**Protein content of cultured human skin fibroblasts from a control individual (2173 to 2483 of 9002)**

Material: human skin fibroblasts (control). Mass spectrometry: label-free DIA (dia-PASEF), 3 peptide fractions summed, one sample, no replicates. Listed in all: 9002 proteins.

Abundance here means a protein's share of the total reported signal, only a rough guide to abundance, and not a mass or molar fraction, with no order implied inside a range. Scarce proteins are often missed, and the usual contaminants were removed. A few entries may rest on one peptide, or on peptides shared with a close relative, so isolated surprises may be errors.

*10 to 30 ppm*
gene,accession,protein
AAMP,Q13685,Angio-associated migratory cell protein
ABCE1,P61221,ATP-binding cassette sub-family E member 1
ABHD12,Q8N2K0,Lysophosphatidylserine lipase ABHD12
ABHD14B,Q96IU4,Putative protein-lysine deacylase ABHD14B
ABI3BP,A0AA34QVJ5,ABI family member 3 binding protein
ABR,Q12979,Active breakpoint cluster region-related protein
ABRAXAS2,Q15018,BRISC complex subunit Abraxas 2
ADAM15,Q13444,Disintegrin and metalloproteinase domain-containing protein 15
ADAMTSL1,Q8N6G6,ADAMTS-like protein 1
AGFG1,P52594,Arf-GAP domain and FG repeat-containing protein 1
AGO1,Q9UL18,Protein argonaute-1
AK2,P54819,"Adenylate kinase 2, mitochondrial"
ALDH2,P05091,"Aldehyde dehydrogenase, mitochondrial"
AMDHD2,Q9Y303,N-acetylglucosamine-6-phosphate deacetylase
ANKFY1,Q9P2R3,Rabankyrin-5
ANP32E,Q9BTT0,Acidic leucine-rich nuclear phosphoprotein 32 family member E
ANTXR2,P58335,Anthrax toxin receptor 2
AOX1,Q06278,Aldehyde oxidase
AP1M1,Q9BXS5,AP-1 complex subunit mu-1
APOL2,Q9BQE5,Apolipoprotein L2
ARFGAP3,Q9NP61,ADP-ribosylation factor GTPase-activating protein 3
ARGLU1,Q9NWB6,Arginine and glutamate-rich protein 1
ARHGEF10,O15013,Rho guanine nucleotide exchange factor 10
ARID1A,O14497,AT-rich interactive domain-containing protein 1A
ARMCX3,Q9UH62,Armadillo repeat-containing X-linked protein 3
ARSB,P15848,Arylsulfatase B
ATIC,P31939,Bifunctional purine biosynthesis protein ATIC
ATP11C,A0A067XG54,Phospholipid-transporting ATPase
ATP13A1,Q9HD20,Endoplasmic reticulum transmembrane helix translocase
ATRN,O75882,Attractin
BCAT1,P54687,"Branched-chain-amino-acid aminotransferase, cytosolic"
BLOC1S1,P78537,Biogenesis of lysosome-related organelles complex 1 subunit 1
BUB3,O43684,Mitotic checkpoint protein BUB3
C11orf98,E9PRG8,Uncharacterized protein C11orf98
CAD,P27708,Multifunctional protein CAD
CADM1,Q9BY67,Cell adhesion molecule 1
CAMLG,P49069,Guided entry of tail-anchored proteins factor CAMLG
CAV2,P51636,Caveolin-2
CBX5,P45973,Chromobox protein homolog 5
CCDC22,O60826,Coiled-coil domain-containing protein 22
CCDC71L,Q8N9Z2,Coiled-coil domain-containing protein 71L
CCDC86,Q9H6F5,Coiled-coil domain-containing protein 86
CCN1,O00622,CCN family member 1
CD320,Q9NPF0,CD320 antigen
CD81,P60033,CD81 antigen
CDKN2C,P42773,Cyclin-dependent kinase 4 inhibitor C
CERCAM,Q5T4B2,Inactive glycosyltransferase 25 family member 3
CHERP,Q8IWX8,Calcium homeostasis endoplasmic reticulum protein
CHKB,Q9Y259,Choline/ethanolamine kinase
CHST14,Q8NCH0,Carbohydrate sulfotransferase 14
CLDN11,O75508,Claudin-11
CLIP4,Q8N3C7,CAP-Gly domain-containing linker protein 4
CLNS1A,P54105,Methylosome subunit pICln
CMBL,Q96DG6,Carboxymethylenebutenolidase homolog
CNOT2,Q9NZN8,CCR4-NOT transcription complex subunit 2
CNST,Q6PJW8,Consortin
CNTNAP1,P78357,Contactin-associated protein 1
COG6,Q9Y2V7,Conserved oligomeric Golgi complex subunit 6
COL3A1,P02461,Collagen alpha-1(III) chain
COLGALT1,Q8NBJ5,Procollagen galactosyltransferase 1
COMMD8,Q9NX08,COMM domain-containing protein 8
COPS8,Q99627,COP9 signalosome complex subunit 8
COX7A2L,O14548,"Cytochrome c oxidase subunit 7A2-like, mitochondrial"
CRELD1,A0A669KAV0,protein disulfide-isomerase
CSNK2B,P67870,Casein kinase II subunit beta
CSRP1,P21291,Cysteine and glycine-rich protein 1
CUL1,Q13616,Cullin-1
DCAF8,Q5TAQ9,DDB1- and CUL4-associated factor 8
DDB1,Q16531,DNA damage-binding protein 1
DDRGK1,Q96HY6,DDRGK domain-containing protein 1
DDX21,Q9NR30,Nucleolar RNA helicase 2
DHX15,O43143,ATP-dependent RNA helicase DHX15
DHX38,Q92620,Pre-mRNA-splicing factor ATP-dependent RNA helicase PRP16
DIMT1,Q9UNQ2,Dimethyladenosine transferase
DNAAF5,Q86Y56,Dynein axonemal assembly factor 5
DOCK7,Q96N67,Dedicator of cytokinesis protein 7
DOHH,Q9BU89,Deoxyhypusine hydroxylase
DPY30,Q9C005,Protein dpy-30 homolog
ECPAS,A0AAA9X0G7,Proteasome adapter and scaffold protein ECM29
EDIL3,O43854,EGF-like repeat and discoidin I-like domain-containing protein 3
EFR3A,Q14156,Protein EFR3 homolog A
EHBP1,Q8NDI1,EH domain-binding protein 1
EHBP1L1,Q8N3D4,EH domain-binding protein 1-like protein 1
EHD3,Q9NZN3,EH domain-containing protein 3
EHD4,Q9H223,EH domain-containing protein 4
EIF2AK2,P19525,"Interferon-induced, double-stranded RNA-activated protein kinase"
EIF2B2,P49770,Translation initiation factor eIF2B subunit beta
EIF4A2,Q14240,Eukaryotic initiation factor 4A-II
EIF4A3,P38919,Eukaryotic initiation factor 4A-III
EMC4,Q5J8M3,ER membrane protein complex subunit 4
EPHB4,P54760,Ephrin type-B receptor 4
EPS15L1,Q9UBC2,Epidermal growth factor receptor substrate 15-like 1
EPS8,Q12929,Epidermal growth factor receptor kinase substrate 8
EPS8L2,Q9H6S3,Epidermal growth factor receptor kinase substrate 8-like protein 2
ERC1,X6RLX0,ELKS/RAB6-interacting/CAST family member 1
ERCC4,Q92889,DNA repair endonuclease XPF
EXOC4,Q96A65,Exocyst complex component 4
FADS1,O60427,Acyl-CoA (8-3)-desaturase
FAF2,Q96CS3,FAS-associated factor 2
FBLIM1,Q8WUP2,Filamin-binding LIM protein 1
FCHSD1,Q86WN1,F-BAR and double SH3 domains protein 1
FDX1,P10109,"Adrenodoxin, mitochondrial"
FLOT1,O75955,Flotillin-1
FN3KRP,Q9HA64,Ketosamine-3-kinase
FOXK1,P85037,Forkhead box protein K1
GIT1,Q9Y2X7,ARF GTPase-activating protein GIT1
GLG1,Q92896,Golgi apparatus protein 1
GLOD4,Q9HC38,Glyoxalase domain-containing protein 4
GNA12,Q03113,Guanine nucleotide-binding protein subunit alpha-12
GNPDA1,P46926,Glucosamine-6-phosphate deaminase 1
GNPDA2,Q8TDQ7,Glucosamine-6-phosphate deaminase 2
GPS1,A0A096LP07,COP9 signalosome complex subunit 1
GSTM3,P21266,Glutathione S-transferase Mu 3
GTF2I,P78347,General transcription factor II-I
GTPBP6,O43824,Putative GTP-binding protein 6
H0YIV9,H0YIV9,"Glutamyl-tRNA(Gln) amidotransferase subunit C, mitochondrial"
HCCS,P53701,Holocytochrome c-type synthase
HDAC10,Q969S8,Polyamine deacetylase HDAC10
HEATR5A,Q86XA9,HEAT repeat-containing protein 5A
HERC4,Q5GLZ8,Probable E3 ubiquitin-protein ligase HERC4
HEXB,P07686,Beta-hexosaminidase subunit beta
HEXIM1,O94992,Protein HEXIM1
HGH1,Q9BTY7,Protein HGH1 homolog
HMGB3,O15347,High mobility group protein B3
HSBP1,O75506,Heat shock factor-binding protein 1
HSPA1L,Q53FA3,Heat shock 70 kDa protein 1-like
HTRA2,O43464,"Serine protease HTRA2, mitochondrial"
IDE,P14735,Insulin-degrading enzyme
IGSF8,Q969P0,Immunoglobulin superfamily member 8
ILKAP,Q9H0C8,Integrin-linked kinase-associated serine/threonine phosphatase 2C
INO80,Q9ULG1,Chromatin-remodeling ATPase INO80
IPO5,O00410,Importin-5
ISOC2,Q96AB3,Isochorismatase domain-containing protein 2
ISYNA1,Q9NPH2,Inositol-3-phosphate synthase 1
ITGA2,P17301,Integrin alpha-2
IWS1,Q96ST2,Protein IWS1 homolog
KARS1,Q15046,Lysine--tRNA ligase
KCMF1,Q9P0J7,E3 ubiquitin-protein ligase KCMF1
KIF13A,Q9H1H9,Kinesin-like protein KIF13A
KIF1B,O60333,Kinesin-like protein KIF1B
KIF3B,O15066,Kinesin-like protein KIF3B
KRR1,Q13601,KRR1 small subunit processome component homolog
KRT18,P05783,"Keratin, type I cytoskeletal 18"
LOXL1,Q08397,Lysyl oxidase homolog 1
LOXL2,Q9Y4K0,Lysyl oxidase homolog 2
LRCH4,O75427,Leucine-rich repeat and calponin homology domain-containing protein 4
LUC7L3,O95232,Luc7-like protein 3
LURAP1L,Q8IV03,Leucine rich adaptor protein 1-like
MACF1,H3BPE1,Microtubule actin crosslinking factor 1
MAGI1,Q96QZ7,"Membrane-associated guanylate kinase, WW and PDZ domain-containing protein 1"
MARCKSL1,P49006,MARCKS-related protein
MCM5,P33992,DNA replication licensing factor MCM5
MDFIC,Q9P1T7,MyoD family inhibitor domain-containing protein
MEF2D,Q14814,Myocyte-specific enhancer factor 2D
MICALL1,Q8N3F8,MICAL-like protein 1
MIX23,Q4VC31,Protein MIX23
MMUT,P22033,"Methylmalonyl-CoA mutase, mitochondrial"
MOB1B/MOB1A,Q7L9L4,MOB kinase activator 1B
MOB4,Q9Y3A3,MOB-like protein phocein
MOGS,Q13724,Mannosyl-oligosaccharide glucosidase
MPG,P29372,DNA-3-methyladenine glycosylase
MPHOSPH6,Q99547,M-phase phosphoprotein 6
MRPL17,Q9NRX2,Large ribosomal subunit protein bL17m
MRPL23,Q16540,Large ribosomal subunit protein uL23m
MRPL49,Q13405,Large ribosomal subunit protein mL49
MRPS18B,Q9Y676,Small ribosomal subunit protein mS40
MRPS7,Q9Y2R9,Small ribosomal subunit protein uS7m
MTHFD2,P13995,"Bifunctional methylenetetrahydrofolate dehydrogenase/cyclohydrolase, mitochondrial"
MTHFS,P49914,5-formyltetrahydrofolate cyclo-ligase
MVB12A,Q96EY5,Multivesicular body subunit 12A
MXRA8,Q9BRK3,Matrix remodeling-associated protein 8
MYCBP,Q99417,c-Myc-binding protein
MYG1,Q9HB07,MYG1 exonuclease
MYO6,Q9UM54,Unconventional myosin-VI
NAA38,Q9BRA0,"N-alpha-acetyltransferase 38, NatC auxiliary subunit"
NAPG,Q99747,Gamma-soluble NSF attachment protein
NASP,P49321,Nuclear autoantigenic sperm protein
NCOR2,Q9Y618,Nuclear receptor corepressor 2
NCSTN,Q92542,Nicastrin
NDRG3,Q9UGV2,Protein NDRG3
NDUFA4,O00483,Cytochrome c oxidase subunit NDUFA4
NDUFC2,O95298,NADH dehydrogenase [ubiquinone] 1 subunit C2
NDUFS1,P28331,"NADH-ubiquinone oxidoreductase 75 kDa subunit, mitochondrial"
NDUFV1,P49821,"NADH dehydrogenase [ubiquinone] flavoprotein 1, mitochondrial"
NFATC1,O95644,"Nuclear factor of activated T-cells, cytoplasmic 1"
NFU1,Q9UMS0,"NFU1 iron-sulfur cluster scaffold homolog, mitochondrial"
NHLRC2,Q8NBF2,NHL repeat-containing protein 2
NIPSNAP1,Q9BPW8,Protein NipSnap homolog 1
NME4,O00746,"Nucleoside diphosphate kinase, mitochondrial"
NNT,Q13423,"NAD(P) transhydrogenase, mitochondrial"
NOLC1,Q14978,Nucleolar and coiled-body phosphoprotein 1
NOP16,Q9Y3C1,Nucleolar protein 16
NPLOC4,A0A994J7H4,Nuclear protein localization protein 4 homolog
NSA2,O95478,Ribosome biogenesis protein NSA2 homolog
NUDCD3,Q8IVD9,NudC domain-containing protein 3
NUDT4,A0A0C4DGJ4,diphosphoinositol-polyphosphate diphosphatase
NUFIP2,Q7Z417,FMR1-interacting protein NUFIP2
NUP35,Q8NFH5,Nucleoporin NUP35
OGA,O60502,Protein O-GlcNAcase
OTUD4,Q01804,OTU domain-containing protein 4
PAF1,Q8N7H5,RNA polymerase II-associated factor 1 homolog
PAFAH1B1,P43034,Platelet-activating factor acetylhydrolase IB subunit beta
PAFAH1B2,P68402,Platelet-activating factor acetylhydrolase IB subunit alpha2
PBDC1,Q9BVG4,Protein PBDC1
PDCD10,Q9BUL8,Programmed cell death protein 10
PDCD4,Q53EL6,Programmed cell death protein 4
PDZD11,Q5EBL8,PDZ domain-containing protein 11
PELO,Q9BRX2,Protein pelota homolog
PIP4K2C,Q8TBX8,Phosphatidylinositol 5-phosphate 4-kinase type-2 gamma
PLEKHA6,Q9Y2H5,Pleckstrin homology domain-containing family A member 6
PMPCA,Q10713,Mitochondrial-processing peptidase subunit alpha
PMPCB,O75439,Mitochondrial-processing peptidase subunit beta
PNN,Q9H307,Pinin
PNPO,Q9NVS9,Pyridoxine-5'-phosphate oxidase
PNPT1,Q8TCS8,"Polyribonucleotide nucleotidyltransferase 1, mitochondrial"
POFUT2,Q9Y2G5,GDP-fucose protein O-fucosyltransferase 2
POGLUT1,Q8NBL1,Protein O-glucosyltransferase 1
POLR1G,O15446,DNA-directed RNA polymerase I subunit RPA34
POLR2F,P61218,"DNA-directed RNA polymerases I, II, and III subunit RPABC2"
PPIH,O43447,Peptidyl-prolyl cis-trans isomerase H
PPM1F,P49593,Protein phosphatase 1F
PPP5C,P53041,Serine/threonine-protein phosphatase 5
PRKACA,P17612,cAMP-dependent protein kinase catalytic subunit alpha
PRPF3,O43395,U4/U6 small nuclear ribonucleoprotein Prp3
PRPF6,O94906,Pre-mRNA-processing factor 6
PRXL2B,Q8TBF2,Prostamide/prostaglandin F synthase
PTPN1,P18031,Tyrosine-protein phosphatase non-receptor type 1
PVR,P15151,Poliovirus receptor
PYCR3,Q53H96,Pyrroline-5-carboxylate reductase 3
PYGL,P06737,"Glycogen phosphorylase, liver form"
RAB4A,P20338,Ras-related protein Rab-4A
RAB5B,P61020,Ras-related protein Rab-5B
RABL3,Q5HYI8,Rab-like protein 3
RAD50,Q92878,DNA repair protein RAD50
RAVER1,Q8IY67,Ribonucleoprotein PTB-binding 1
RB1,P06400,Retinoblastoma-associated protein
RBM42,Q9BTD8,RNA-binding protein 42
RDH14,Q9HBH5,Retinol dehydrogenase 14
RGS10,O43665,Regulator of G-protein signaling 10
RIC8A,Q9NPQ8,Chaperone Ric-8A
RING1,Q06587,E3 ubiquitin-protein ligase RING1
RNASEH2C,Q8TDP1,Ribonuclease H2 subunit C
RNPEP,Q9H4A4,Aminopeptidase B
RO60,P10155,RNA-binding protein RO60
S100A6,P06703,Protein S100-A6
SAFB2,Q14151,Scaffold attachment factor B2
SCAMP1,O15126,Secretory carrier-associated membrane protein 1
SCCPDH,Q8NBX0,Saccharopine dehydrogenase-like oxidoreductase
SCRN3,Q0VDG4,Secernin-3
SDCBP,O00560,Syntenin-1
SDF2,Q99470,Stromal cell-derived factor 2
SDF2L1,Q9HCN8,Stromal cell-derived factor 2-like protein 1
SEC11A,P67812,Signal peptidase complex catalytic subunit SEC11A
SECISBP2L,Q93073,Selenocysteine insertion sequence-binding protein 2-like
SERPINB8,P50452,Serpin B8
SF3B3,Q15393,Splicing factor 3B subunit 3
SH2D4A,Q9H788,SH2 domain-containing protein 4A
SH3GLB1,Q9Y371,Endophilin-B1
SLC39A14,Q15043,Metal cation symporter ZIP14
SMAD1,Q15797,Mothers against decapentaplegic homolog 1
SMARCE1,Q969G3,SWI/SNF-related matrix-associated actin-dependent regulator of chromatin subfamily E member 1
SNRNP200,O75643,U5 small nuclear ribonucleoprotein 200 kDa helicase
SORBS3,O60504,Vinexin
SORD,Q00796,Sorbitol dehydrogenase
SRP54,P61011,Signal recognition particle subunit SRP54
SRSF10,O75494,Serine/arginine-rich splicing factor 10
SSU72,Q9NP77,RNA polymerase II subunit A C-terminal domain phosphatase SSU72
STK10,O94804,Serine/threonine-protein kinase 10
STXBP3,O00186,Syntaxin-binding protein 3
SUN2,Q9UH99,SUN domain-containing protein 2
TAF7,Q15545,Transcription initiation factor TFIID subunit 7
TAOK3,Q9H2K8,Serine/threonine-protein kinase TAO3
TAP2,X5CMH5,Antigen peptide transporter 2
TATDN1,Q6P1N9,Deoxyribonuclease TATDN1
TBC1D4,O60343,TBC1 domain family member 4
TECR,Q9NZ01,Very-long-chain enoyl-CoA reductase
TFCP2,Q12800,Alpha-globin transcription factor CP2
THOC1,Q96FV9,THO complex subunit 1
TIMM10B,Q9Y5J6,Mitochondrial import inner membrane translocase subunit Tim10 B
TJP1,A0A087X0K9,Zona occludens protein 1
TOP2B,Q02880,DNA topoisomerase 2-beta
TP53BP1,Q12888,TP53-binding protein 1
TP53I3,Q53FA7,Quinone oxidoreductase PIG3
TREX1,Q9NSU2,Three-prime repair exonuclease 1
TRIM28,Q13263,Transcription intermediary factor 1-beta
TRIP10,Q15642,Cdc42-interacting protein 4
TRNT1,Q96Q11,"CCA tRNA nucleotidyltransferase 1, mitochondrial"
U2AF2,P26368,Splicing factor U2AF 65 kDa subunit
UBA5,Q9GZZ9,Ubiquitin-like modifier-activating enzyme 5
UBAP1,Q9NZ09,Ubiquitin-associated protein 1
UBE2O,Q9C0C9,(E3-independent) E2 ubiquitin-conjugating enzyme
UBFD1,O14562,Ubiquitin domain-containing protein UBFD1
UBLCP1,Q8WVY7,Ubiquitin-like domain-containing CTD phosphatase 1
UBQLN2,Q9UHD9,Ubiquilin-2
UBQLN4,Q9NRR5,Ubiquilin-4
UBTD1,Q9HAC8,Ubiquitin domain-containing protein 1
UHRF2,Q96PU4,E3 ubiquitin-protein ligase UHRF2
UQCRC2,P22695,"Cytochrome b-c1 complex subunit 2, mitochondrial"
USP47,Q96K76,Ubiquitin carboxyl-terminal hydrolase 47
VPS72,Q15906,Vacuolar protein sorting-associated protein 72 homolog
WDR13,Q9H1Z4,WD repeat-containing protein 13
WDR48,Q8TAF3,WD repeat-containing protein 48
WFS1,O76024,Wolframin
WNT5A,P41221,Protein Wnt-5a
WNT5B,Q9H1J7,Protein Wnt-5b
YES1,P07947,Tyrosine-protein kinase Yes
ZDHHC5,Q9C0B5,Palmitoyltransferase ZDHHC5
ZFYVE16,Q7Z3T8,Zinc finger FYVE domain-containing protein 16
ZFYVE19,Q96K21,Abscission/NoCut checkpoint regulator
ZMIZ1,Q9ULJ6,Zinc finger MIZ domain-containing protein 1
ZRANB2,O95218,Zinc finger Ran-binding domain-containing protein 2